**Nanocellulose immobilisation versus liquid culture in sucrose-secreting Synechocystis sp. PCC 6803 at day 6**

An engineered Synechocystis sp. PCC 6803 strain that exports sucrose was grown in two ways for six days under the same light. One set of cells was embedded in a cellulose nanofibre matrix made by osmotic dehydration, and the other was grown freely in liquid medium. Immobilising cells in such matrices is meant to steer photosynthetic carbon toward products rather than new biomass.

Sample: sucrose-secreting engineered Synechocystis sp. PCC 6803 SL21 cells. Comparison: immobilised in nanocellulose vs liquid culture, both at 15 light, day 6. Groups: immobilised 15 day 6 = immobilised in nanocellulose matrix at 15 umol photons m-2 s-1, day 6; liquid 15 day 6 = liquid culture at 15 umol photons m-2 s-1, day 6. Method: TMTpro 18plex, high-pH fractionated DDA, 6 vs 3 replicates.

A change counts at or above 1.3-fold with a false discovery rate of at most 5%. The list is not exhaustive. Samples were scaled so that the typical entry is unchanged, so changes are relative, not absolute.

Of 1158 proteins tested, 28 were higher and 75 lower in “immobilised 15 day 6” than in “liquid 15 day 6”.

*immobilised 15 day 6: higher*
slr1127, Slr1127 protein [4.7x, 6/6 agree, q=0.04]
slr1544, Slr1544 protein [4.6x, 6/6 agree, q=0.02]
sll0038, PatA subfamily [3.5x, 6/6 agree, q=0.05]
nhaS3, High-affinity Na(+)/H(+) antiporter NhaS3 [3x, 6/6 agree, q=0.03]
cmpA, Bicarbonate-binding protein CmpA [2.9x, 6/6 agree, q=0.03]
ndhJ, NAD(P)H-quinone oxidoreductase subunit J [2.7x, 6/6 agree, q=0.04]
pntB, NAD(P) transhydrogenase subunit beta [2.6x, 6/6 agree, q=0.05]
ilvE, Probable branched-chain-amino-acid aminotransferase [2.5x, 6/6 agree, q=0.03]
sll0995, Sll0995 protein [2.3x, 6/6 agree, q=0.03]
sll0788, Sll0788 protein [2.3x, 6/6 agree, q=0.04]
sll1559, Soluble hydrogenase 42 kD subunit [2.3x, 6/6 agree, q=0.03]
slr0605, Slr0605 protein [2.2x, 6/6 agree, q=0.04]
sll1106, Sll1106 protein [2.1x, 6/6 agree, q=0.03]
slr1608, Uncharacterized protein slr1608 [2.1x, 6/6 agree, q=0.03]
putA, L-glutamate gamma-semialdehyde dehydrogenase [2.1x, 6/6 agree, q=0.03]
sll0553, Sll0553 protein [2x, 6/6 agree, q=0.04]
ilvD, Dihydroxy-acid dehydratase [1.9x, 6/6 agree, q=0.03]
ureC, Urease subunit alpha [1.9x, 6/6 agree, q=0.03]
slr1944, Slr1944 protein [1.9x, 6/6 agree, q=0.05]
slr2101, Slr2101 protein [1.8x, 6/6 agree, q=0.03]
sodB, Superoxide dismutase [Fe] [1.8x, 6/6 agree, q=0.03]
slr1251, Peptidyl-prolyl cis-trans isomerase slr1251 [1.8x, 6/6 agree, q=0.03]
fabF, 3-oxoacyl-[acyl-carrier-protein] synthase 2 [1.7x, 6/6 agree, q=0.04]
sll1773, Putative quercetin 2,3-dioxygenase sll1773 [1.6x, 6/6 agree, q=0.05]
cysM, Cysteine synthase [1.6x, 6/6 agree, q=0.04]
metK, S-adenosylmethionine synthase [1.6x, 6/6 agree, q=0.03]
prc, Carboxyl-terminal protease [1.6x, 6/6 agree, q=0.04]
leuS, Leucine--tRNA ligase [1.5x, 6/6 agree, q=0.05]

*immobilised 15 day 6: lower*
ssl2245, Ssl2245 protein [11x, 6/6 agree, q=0.03]
slr0267, Ribosome biogenesis GTPase A [8.1x, 6/6 agree, q=0.04]
rpmH, Large ribosomal subunit protein bL34 [7.2x, 6/6 agree, q=0.04]
ssr3189, Ssr3189 protein [6.4x, 6/6 agree, q=0.04]
rpmE, Large ribosomal subunit protein bL31 [6.3x, 6/6 agree, q=0.03]
rpmG, Large ribosomal subunit protein bL33 [5.4x, 6/6 agree, q=0.03]
petE, Plastocyanin [4.7x, 6/6 agree, q=0.01]
slr0333, Slr0333 protein [4.4x, 6/6 agree, q=0.03]
rpsR, Small ribosomal subunit protein bS18 [4.3x, 6/6 agree, q=0.02]
rplQ, Large ribosomal subunit protein bL17 [4.2x, 6/6 agree, q=0.01]
rplR, Large ribosomal subunit protein uL18 [4.1x, 6/6 agree, q=0.03]
dnaK3, Chaperone protein dnaK3 [3.9x, 6/6 agree, q=0.02]
lexA, Transcription regulator LexA [3.7x, 6/6 agree, q=0.02]
slr0334, Slr0334 protein [3.6x, 6/6 agree, q=0.03]
rpmF, Large ribosomal subunit protein bL32 [3.6x, 6/6 agree, q=0.05]
ribH, 6,7-dimethyl-8-ribityllumazine synthase [3.5x, 6/6 agree, q=0.03]
slr5051, Phosphomannomutase [3.3x, 6/6 agree, q=0.01]
rplV, Large ribosomal subunit protein uL22 [3.2x, 6/6 agree, q=0.03]
rpsP, Small ribosomal subunit protein bS16 [3.1x, 6/6 agree, q=0.03]
rpsT, Small ribosomal subunit protein bS20 [3x, 6/6 agree, q=0.03]
rpsQ, Small ribosomal subunit protein uS17 [3x, 6/6 agree, q=0.05]
infC, Translation initiation factor IF-3 [3x, 6/6 agree, q=0.03]
rplD, Large ribosomal subunit protein uL4 [2.9x, 6/6 agree, q=0.04]
rpsS, Small ribosomal subunit protein uS19 [2.8x, 6/6 agree, q=0.04]
slr0848, Slr0848 protein [2.8x, 6/6 agree, q=0.03]
psbQ, CyanoQ [2.8x, 6/6 agree, q=0.03]
rpsN, Small ribosomal subunit protein uS14 [2.7x, 6/6 agree, q=0.05]
slr1513, Membrane-associated protein slr1513 [2.7x, 6/6 agree, q=0.03]
hup, DNA-binding protein HU [2.7x, 6/6 agree, q=0.03]
ureB, Urease subunit beta [2.7x, 6/6 agree, q=0.02]
rpsU, Small ribosomal subunit protein bS21 [2.7x, 6/6 agree, q=0.04]
psbO, Photosystem II extrinsic protein O [2.7x, 6/6 agree, q=0.03]
sll5033, Sll5033 protein [2.6x, 6/6 agree, q=0.03]
vipp1, Membrane-associated protein Vipp1 [2.6x, 6/6 agree, q=0.03]
slr1826, Slr1826 protein [2.5x, 6/6 agree, q=0.03]
trxA, Thioredoxin [2.5x, 6/6 agree, q=0.02]
rpsF, Small ribosomal subunit protein bS6 [2.5x, 6/6 agree, q=0.03]
slr0193, RNA-binding protein [2.4x, 6/6 agree, q=0.04]
ssl1707, Ssl1707 protein [2.4x, 6/6 agree, q=0.05]
thrS, Threonine--tRNA ligase [2.3x, 6/6 agree, q=0.02]
rplB, Large ribosomal subunit protein uL2 [2.3x, 6/6 agree, q=0.03]
petD, Cytochrome b6-f complex subunit 4 [2.3x, 6/6 agree, q=0.03]
rplF, Large ribosomal subunit protein uL6 [2.3x, 6/6 agree, q=0.04]
ytfC, Peptidyl-prolyl cis-trans isomerase [2.2x, 6/6 agree, q=0.04]
slr1628, Slr1628 protein [2.2x, 6/6 agree, q=0.04]
cpcD, Phycobilisome 8.9 kDa linker polypeptide, phycocyanin-associated, rod [2.1x, 6/6 agree, q=0.03]
tig, Trigger factor [2.1x, 6/6 agree, q=0.03]
psb27, Photosystem II lipoprotein Psb27 [2.1x, 6/6 agree, q=0.04]
ssl5095, Antitoxin [2x, 6/6 agree, q=0.04]
rpsI, Small ribosomal subunit protein uS9 [2x, 6/6 agree, q=0.05]
slr1273, Slr1273 protein [2x, 6/6 agree, q=0.04]
rpmB, Large ribosomal subunit protein bL28 [2x, 6/6 agree, q=0.04]
accB, Biotin carboxyl carrier protein of acetyl-CoA carboxylase [2x, 6/6 agree, q=0.03]
slr0073, Sensory transduction histidine kinase [2x, 6/6 agree, q=0.04]
rplN, Large ribosomal subunit protein uL14 [2x, 6/6 agree, q=0.03]
rre1, Response regulator Rre1 [2x, 6/6 agree, q=0.03]
sll0408, Putative thylakoid lumen peptidyl-prolyl cis-trans isomerase sll0408 [2x, 6/6 agree, q=0.03]
ssr1480, RNA-binding protein [2x, 6/6 agree, q=0.03]
slr0821, Putative sulfur carrier protein slr0821 [2x, 6/6 agree, q=0.03]
ftrC, Ferredoxin-thioredoxin reductase, catalytic chain [2x, 6/6 agree, q=0.03]
ssl2667, NifU protein [1.9x, 6/6 agree, q=0.04]
acsF1, Magnesium-protoporphyrin IX monomethyl ester [oxidative] cyclase 1 [1.9x, 6/6 agree, q=0.04]
ssr1698, Ssr1698 protein [1.9x, 6/6 agree, q=0.05]
nusG, Transcription termination/antitermination protein NusG [1.9x, 6/6 agree, q=0.04]
sepF, Cell division protein SepF [1.9x, 6/6 agree, q=0.03]
sll0381, Sll0381 protein [1.9x, 6/6 agree, q=0.03]
hpf, Ribosome hibernation promotion factor [1.8x, 6/6 agree, q=0.04]
rplI, Large ribosomal subunit protein bL9 [1.8x, 6/6 agree, q=0.03]
sll0422, Isoaspartyl peptidase/L-asparaginase [1.8x, 6/6 agree, q=0.03]
rplL, Large ribosomal subunit protein bL12 [1.8x, 6/6 agree, q=0.03]
gatC, Glutamyl-tRNA(Gln) amidotransferase subunit C [1.8x, 6/6 agree, q=0.03]
ftsZ, Cell division protein FtsZ [1.7x, 6/6 agree, q=0.04]
topA, DNA topoisomerase 1 [1.7x, 6/6 agree, q=0.04]
ssl3549, Ssl3549 protein [1.7x, 6/6 agree, q=0.05]
gatB, Aspartyl/glutamyl-tRNA(Asn/Gln) amidotransferase subunit B [1.6x, 6/6 agree, q=0.05]

Many ribosomal proteins are lower in immobilised cells, including bL34, bL31, bL33, bS18 and uL18. The bicarbonate-binding protein CmpA, the NDH-1 subunit NdhJ and the soluble hydrogenase subunit are higher. Early liquid cultures show a similar low-ribosome pattern, so part of this signature may reflect slower growth rather than the matrix as such; the immobilised cells were also harvested together with the matrix, while liquid cells were pelleted.